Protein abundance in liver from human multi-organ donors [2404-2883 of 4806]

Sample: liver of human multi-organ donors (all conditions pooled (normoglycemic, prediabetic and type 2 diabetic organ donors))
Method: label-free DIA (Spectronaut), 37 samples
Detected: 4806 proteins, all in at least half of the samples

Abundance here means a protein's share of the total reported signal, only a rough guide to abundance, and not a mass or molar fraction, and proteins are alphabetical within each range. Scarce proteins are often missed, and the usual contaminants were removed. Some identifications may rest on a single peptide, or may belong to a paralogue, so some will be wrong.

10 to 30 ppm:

| Gene name | Accession |
| --- | --- |
| AAMDC | Q9H7C9 |
| ABCB4 | P21439 |
| ABCB8 | Q9NUT2 |
| ABCF1 | Q8NE71 |
| ABHD11 | Q8NFV4 |
| ABHD16A | O95870 |
| ABI3 | Q9P2A4 |
| ABLIM1 | O14639 |
| ABLIM3 | O94929 |
| ACMSD | Q8TDX5 |
| ACOX3 | O15254 |
| ACSL4 | O60488 |
| ACTR1B | P42025 |
| ADO | Q96SZ5 |
| ADSS1 | Q8N142 |
| ADSS2 | P30520 |
| AGA | P20933 |
| AGFG1 | P52594 |
| AGPS | O00116 |
| AGT | P01019 |
| AIDA | Q96BJ3 |
| AIP | O00170 |
| AKAP1 | Q92667 |
| AKAP9 | Q99996 |
| AKR1B1 | P15121 |
| ALOX5AP | P20292 |
| AMBP | P02760 |
| ANKFY1 | Q9P2R3 |
| ANO6 | Q4KMQ2 |
| ANXA9 | O76027 |
| AP3S1 | Q92572 |
| APOO | Q9BUR5 |
| ARF5 | P84085 |
| ARFGAP2 | Q8N6H7 |
| ARFGEF2 | Q9Y6D5 |
| ARMT1 | Q9H993 |
| ARRB1 | P49407 |
| ASCC2 | Q9H1I8 |
| ASPG | Q86U10 |
| ASPN | Q9BXN1 |
| ATAD1 | Q8NBU5 |
| ATL2 | Q8NHH9 |
| ATP13A1 | Q9HD20 |
| ATP6V1G1 | O75348 |
| ATP6V1H | Q9UI12 |
| BABAM2 | Q9NXR7 |
| BAD | Q92934 |
| BAX | Q07812 |
| BBOX1 | O75936 |
| BCAS2 | O75934 |
| BCLAF1 | Q9NYF8 |
| BET1L | Q9NYM9 |
| BID | P55957 |
| BOLA2 | Q9H3K6 |
| BRK1 | Q8WUW1 |
| BST1 | Q10588 |
| C11orf96 | Q7Z7L8 |
| C19orf12 | Q9NSK7 |
| C5 | P01031 |
| C8G | P07360 |
| CA14 | Q9ULX7 |
| CAB39 | Q9Y376 |
| CACYBP | Q9HB71 |
| CAD | P27708 |
| CAPRIN1 | Q14444 |
| CARM1 | Q86X55 |
| CASP1 | P29466 |
| CASP3 | P42574 |
| CAV2 | P51636 |
| CCDC124 | Q96CT7 |
| CCDC22 | O60826 |
| CD38 | P28907 |
| CD74 | P04233 |
| CDIPT | O14735 |
| CDK5 | Q00535 |
| CDK5RAP3 | Q96JB5 |
| CDV3 | Q9UKY7 |
| CELF1 | Q92879 |
| CENPV | Q7Z7K6 |
| CFHR5 | Q9BXR6 |
| CGREF1 | Q99674 |
| CHCHD2P9/CHCHD2 | Q5T1J5 |
| CHD4 | Q14839 |
| CHN2 | P52757 |
| CIAPIN1 | Q6FI81 |
| CLPB | Q9H078 |
| CMTM8 | Q8IZV2 |
| COL5A2 | P05997 |
| COMTD1 | Q86VU5 |
| COPS3 | Q9UNS2 |
| COPS6 | Q7L5N1 |
| COQ3 | Q9NZJ6 |
| COQ7 | Q99807 |
| COX7A2L | O14548 |
| CPD | O75976 |
| CPSF1 | Q10570 |
| CRYM | Q14894 |
| CSNK2A1 | P68400 |
| CTSF | Q9UBX1 |
| CYBC1 | Q9BQA9 |
| CYBRD1 | Q53TN4 |
| CYP20A1 | Q6UW02 |
| CYP2J2 | P51589 |
| CYP2W1 | Q8TAV3 |
| CYP4F12 | Q9HCS2 |
| DCAF11 | Q8TEB1 |
| DCTN1 | Q14203 |
| DCTN3 | O75935 |
| DCTN6 | O00399 |
| DDB2 | Q92466 |
| DDC | P20711 |
| DDI2 | Q5TDH0 |
| DDO | Q99489 |
| DDX19A | Q9NUU7 |
| DDX21 | Q9NR30 |
| DDX6 | P26196 |
| DGLUCY | Q7Z3D6 |
| DHRS7B | Q6IAN0 |
| DHX15 | O43143 |
| DIAPH2 | O60879 |
| DLG1 | Q12959 |
| DOCK1 | Q14185 |
| DOCK7 | Q96N67 |
| DPP4 | P27487 |
| DTX3L | Q8TDB6 |
| DYNC1LI1 | Q9Y6G9 |
| DYNLRB1 | Q9NP97 |
| DYSF | O75923 |
| EEF1E1 | O43324 |
| EEFSEC | P57772 |
| EFHD2 | Q96C19 |
| EIF1 | P41567 |
| EIF2B1 | Q14232 |
| EML2 | O95834 |
| ENDOD1 | O94919 |
| ENOPH1 | Q9UHY7 |
| ENPEP | Q07075 |
| EPB41 | P11171 |
| EPN1 | Q9Y6I3 |
| EPS15 | P42566 |
| EPS8L2 | Q9H6S3 |
| ESYT2 | A0FGR8 |
| FAM8A1 | Q9UBU6 |
| FAM98A | Q8NCA5 |
| FAM98C | Q17RN3 |
| FCGR3A | P08637 |
| FHIP2A | Q5W0V3 |
| FLAD1 | Q8NFF5 |
| FMO4 | P31512 |
| G3BP2 | Q9UN86 |
| G6PD | P11413 |
| GATD1 | Q8NB37 |
| GBA1 | P04062 |
| GBF1 | Q92538 |
| GGA1 | Q9UJY5 |
| GGCX | P38435 |
| GJB1 | P08034 |
| GLB1 | P16278 |
| GLG1 | Q92896 |
| GLIPR2 | Q9H4G4 |
| GMDS | O60547 |
| GMFG | O60234 |
| GNAQ | P50148 |
| GNPAT | O15228 |
| GNPDA1 | P46926 |
| GOLGA2 | Q08379 |
| GOLPH3 | Q9H4A6 |
| GPC6 | Q9Y625 |
| GPNMB | Q14956 |
| GPX3 | P22352 |
| H1-2 | P16403 |
| HECTD3 | Q5T447 |
| HINT3 | Q9NQE9 |
| HK2 | P52789 |
| HK3 | P52790 |
| HLA-DPB1 | P04440 |
| HMGA1 | P17096 |
| HMGB3 | O15347 |
| HMGN1 | P05114 |
| HMGN2 | P05204 |
| HSCB | Q8IWL3 |
| HSD3B7 | Q9H2F3 |
| HSPA4L | O95757 |
| HSPH1 | Q92598 |
| IDE | P14735 |
| IFI30 | P13284 |
| IGF2R | P11717 |
| IKBIP | Q70UQ0 |
| IRGQ | Q8WZA9 |
| ITGA5 | P08648 |
| ITGAV | P06756 |
| ITGB5 | P18084 |
| ITPA | Q9BY32 |
| ITPR2 | Q14571 |
| ITSN1 | Q15811 |
| JAGN1 | Q8N5M9 |
| JPT1 | Q9UK76 |
| KGD4 | P82909 |
| KIF4A | O95239 |
| KIF5B | P33176 |
| KLC4 | Q9NSK0 |
| KNG1 | P01042 |
| KRTCAP2 | Q8N6L1 |
| LAMA5 | O15230 |
| LAMB1 | P07942 |
| LAMB2 | P55268 |
| LAMTOR3 | Q9UHA4 |
| LARS2 | Q15031 |
| LBP | P18428 |
| LEMD2 | Q8NC56 |
| LGALS9 | O00182 |
| LIN7A | O14910 |
| LMF2 | Q9BU23 |
| LMO7 | E9PMS6 |
| LPCAT3 | Q6P1A2 |
| LPGAT1 | Q92604 |
| LRRC40 | Q9H9A6 |
| LSM12 | Q3MHD2 |
| LSM2 | Q9Y333 |
| LSP1 | P33241 |
| LUC7L | Q9NQ29 |
| LUC7L3 | O95232 |
| LYAR | Q9NX58 |
| MACROH2A2 | Q9P0M6 |
| MAIP1 | Q8WWC4 |
| MAL2 | Q969L2 |
| MAN2A1 | Q16706 |
| MAP1S | Q66K74 |
| MAP7 | Q14244 |
| MAPK3 | P27361 |
| MAPRE1 | Q15691 |
| MAPRE2 | Q15555 |
| MARCHF5 | Q9NX47 |
| MGAT1 | P26572 |
| MICAL1 | Q8TDZ2 |
| MLST8 | Q9BVC4 |
| MMP9 | P14780 |
| MRI1 | Q9BV20 |
| MRPL13 | Q9BYD1 |
| MRPL17 | Q9NRX2 |
| MRPL37 | Q9BZE1 |
| MRPL40 | Q9NQ50 |
| MRPL44 | Q9H9J2 |
| MRPL46 | Q9H2W6 |
| MRPL49 | Q13405 |
| MRPS22 | P82650 |
| MRPS23 | Q9Y3D9 |
| MRPS31 | Q92665 |
| MRPS34 | P82930 |
| MRTO4 | Q9UKD2 |
| MSRB2 | Q9Y3D2 |
| MST1 | P26927 |
| MT-ND1 | P03886 |
| MT-ND5 | P03915 |
| MT1H | P80294 |
| MTX1 | Q13505 |
| MXRA7 | P84157 |
| MYCBP | Q99417 |
| MYG1 | Q9HB07 |
| NAA50 | Q9GZZ1 |
| NAE1 | Q13564 |
| NAGLU | P54802 |
| NAP1L1 | P55209 |
| NARS1 | O43776 |
| NDUFA3 | O95167 |
| NDUFAF3 | Q9BU61 |
| NDUFC1 | O43677 |
| NECAP2 | Q9NVZ3 |
| NEK7 | Q8TDX7 |
| NEK9 | Q8TD19 |
| NFIA | Q12857 |
| NFS1 | Q9Y697 |
| NFU1 | Q9UMS0 |
| NIBAN2 | Q96TA1 |
| NID2 | Q14112 |
| NIPBL | Q6KC79 |
| NIPSNAP2 | O75323 |
| NMNAT1 | Q9HAN9 |
| NMRAL1 | Q9HBL8 |
| NOP2 | P46087 |
| NPR3 | P17342 |
| NPTN | Q9Y639 |
| NRDC | O43847 |
| NRP1 | O14786 |
| NT5DC1 | Q5TFE4 |
| NTPCR | Q9BSD7 |
| NUCKS1 | Q9H1E3 |
| NUDC | Q9Y266 |
| NUDT12 | Q9BQG2 |
| NUDT6 | P53370 |
| NUP133 | Q8WUM0 |
| NUP155 | O75694 |
| NUP35 | Q8NFH5 |
| NUP93 | Q8N1F7 |
| OAS2 | P29728 |
| OAT | P04181 |
| ODR4 | Q5SWX8 |
| OPA3 | Q9H6K4 |
| OSBP2 | Q969R2 |
| OSGEP | Q9NPF4 |
| OXA1L | Q15070 |
| OXSR1 | O95747 |
| PABPN1/BCL2L2 | Q86U42 |
| PACSIN2 | Q9UNF0 |
| PAFAH2 | Q99487 |
| PALLD | Q8WX93 |
| PALMD | Q9NP74 |
| PARP9 | Q8IXQ6 |
| PCDH1 | Q08174 |
| PCTP | Q9UKL6 |
| PDHX | O00330 |
| PDLIM2 | Q96JY6 |
| PELP1 | Q8IZL8 |
| PEX11B | O96011 |
| PEX11G | Q96HA9 |
| PEX19 | P40855 |
| PEX5 | P50542 |
| PF4/PF4V1 | P02776 |
| PFAS | O15067 |
| PIP4K2A | P48426 |
| PITHD1 | Q9GZP4 |
| PKM | H3BR70 |
| PLA2G2A | P14555 |
| PLAA | Q9Y263 |
| PLEKHF1 | Q96S99 |
| PLEKHO2 | Q8TD55 |
| PML | P29590 |
| POLR1C | O15160 |
| POSTN | Q15063 |
| PPBP | P02775 |
| PPIL3 | Q9H2H8 |
| PPP1CC | P36873 |
| PPP3CA | Q08209 |
| PPP4C | P60510 |
| PRMT5 | O14744 |
| PRODH2 | Q9UF12 |
| PRPF8 | Q6P2Q9 |
| PRPH | P41219 |
| PSMC4 | P43686 |
| PSMD10 | O75832 |
| PSPC1 | Q8WXF1 |
| PSPH | P78330 |
| PTGES2 | Q9H7Z7 |
| PTK2 | Q05397 |
| PTPN12 | Q05209 |
| PTPN6 | P29350 |
| PTRH2 | Q9Y3E5 |
| PTRHD1 | Q6GMV3 |
| PUF60 | Q9UHX1 |
| PYCARD | Q9ULZ3 |
| RAB17 | Q9H0T7 |
| RAB3GAP2 | Q9H2M9 |
| RAB9A | P51151 |
| RABEP2 | Q9H5N1 |
| RAD50 | H7C0P8 |
| RALA | P11233 |
| RANGAP1 | P46060 |
| RAPH1 | Q70E73 |
| RBM14 | Q96PK6 |
| RBM25 | P49756 |
| RBM3 | P98179 |
| RBM4 | Q9BWF3 |
| RDH14 | Q9HBH5 |
| RECQL | P46063 |
| RELA | Q04206 |
| REPS1 | Q96D71 |
| RETREG3 | Q86VR2 |
| REXO2 | Q9Y3B8 |
| RHOB | P62745 |
| RNASE3 | P12724 |
| ROCK2 | O75116 |
| RP2 | O75695 |
| RPA2 | P15927 |
| RPS6KA1 | Q15418 |
| RTCA | O00442 |
| RUSF1 | Q96GQ5 |
| SAA2-SAA4 | A0A096LPE2 |
| SARNP | P82979 |
| SART3 | Q15020 |
| SCPEP1 | Q9HB40 |
| SDR39U1 | Q9NRG7 |
| SDSL | Q96GA7 |
| SEC23B | Q15437 |
| SEC23IP | Q9Y6Y8 |
| SEL1L | Q9UBV2 |
| SELENOO | Q9BVL4 |
| SEPSECS | Q9HD40 |
| SF1 | Q15637 |
| SF3A1 | Q15459 |
| SF3A2 | Q15428 |
| SF3A3 | Q12874 |
| SF3B5 | Q9BWJ5 |
| SFXN3 | Q9BWM7 |
| SGTA | O43765 |
| SHC1 | P29353 |
| SIRT5 | Q9NXA8 |
| SKIC8 | Q9GZS3 |
| SLC17A5 | Q9NRA2 |
| SLC1A4 | P43007 |
| SLC22A7 | Q9Y694 |
| SLC25A46 | Q96AG3 |
| SLC27A4 | Q6P1M0 |
| SLC35F6 | Q8N357 |
| SLC38A2 | Q96QD8 |
| SLC38A4 | Q969I6 |
| SLC3A2 | P08195 |
| SLC5A6 | Q9Y289 |
| SLCO2B1 | O94956 |
| SMAP2 | Q8WU79 |
| SMARCC2 | Q8TAQ2 |
| SMIM12 | Q96EX1 |
| SMIM15 | Q7Z3B0 |
| SMLR1 | H3BR10 |
| SMTN | P53814 |
| SNAP29 | O95721 |
| SNRNP40 | Q96DI7 |
| SNX12 | Q9UMY4 |
| SNX17 | Q15036 |
| SNX27 | Q96L92 |
| SOD3 | P08294 |
| SP100 | P23497 |
| SPARC | P09486 |
| SRRM2 | Q9UQ35 |
| SSRP1 | Q08945 |
| STAT5B | P51692 |
| STMN1 | P16949 |
| STMN2 | Q93045 |
| STRN3 | Q13033 |
| STXBP2 | Q15833 |
| SULT1A2 | P50226 |
| SUMO2 | P61956 |
| SURF1 | Q15526 |
| SUSD2 | Q9UGT4 |
| SVEP1 | Q4LDE5 |
| SYAP1 | Q96A49 |
| TAPBP | O15533 |
| TARDBP | Q13148 |
| TBCB | Q99426 |
| TFB2M | Q9H5Q4 |
| THAP4 | Q8WY91 |
| TIMM21 | Q9BVV7 |
| TIPRL | O75663 |
| TJP2 | Q9UDY2 |
| TK2 | O00142 |
| TM9SF4 | Q92544 |
| TMBIM6 | P55061 |
| TMEM192 | Q8IY95 |
| TMEM214 | Q6NUQ4 |
| TMEM70 | Q9BUB7 |
| TNRC18 | O15417 |
| TNS3 | Q68CZ2 |
| TNXB | A0A140TA33 |
| TOM1L1 | O75674 |
| TOP1 | P11387 |
| TP53RK | Q96S44 |
| TPD52L2 | O43399 |
| TRA2A | Q13595 |
| TXN2 | Q99757 |
| U2SURP | O15042 |
| UBA7 | P41226 |
| UBE2L6 | O14933 |
| UCHL1 | P09936 |
| UCHL5 | Q9Y5K5 |
| UGT2A3 | Q6UWM9 |
| UQCR11 | O14957 |
| UQCRH | P07919 |
| USP10 | Q14694 |
| USP15 | Q9Y4E8 |
| USP7 | Q93009 |
| VAC14 | Q08AM6 |
| VAMP8 | Q9BV40 |
| VCAN | P13611 |
| VKORC1L1 | Q8N0U8 |
| VPS25 | Q9BRG1 |
| XRN2 | Q9H0D6 |
| YARS2 | Q9Y2Z4 |
| YBX3 | P16989 |
| YES1 | P07947 |
| YIPF3 | Q9GZM5 |
| ZC3HAV1 | Q7Z2W4 |